**Uncharacterized oxidoreductase C8E4.04 (SPBC8E4.04), Schizosaccharomyces pombe [O42888]**

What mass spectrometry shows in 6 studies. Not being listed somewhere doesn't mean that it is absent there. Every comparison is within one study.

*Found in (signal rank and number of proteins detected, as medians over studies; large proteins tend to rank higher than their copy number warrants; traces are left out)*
- cultured cells: no. 560 of 1800 (4 studies, 370 to 780)

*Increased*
- Schizosaccharomyces pombe whole-cell lysates | phosphate-free medium for 4 h vs before starvation | 1.6x
- Schizosaccharomyces pombe whole-cell lysates | phosphate-free medium for 8 h vs before starvation | 2.2x
- Schizosaccharomyces pombe whole-cell lysates | phosphate-free medium for 12 h vs before starvation | 2.4x
- Schizosaccharomyces pombe whole-cell lysates | phosphate-free medium for 24 h vs before starvation | 3.4x
- culture medium of Schizosaccharomyces pombe cells grown in defined synthetic medium for 12 h | phosphate starvation for 12 h vs phosphate-replete medium | 9.7x (n=3)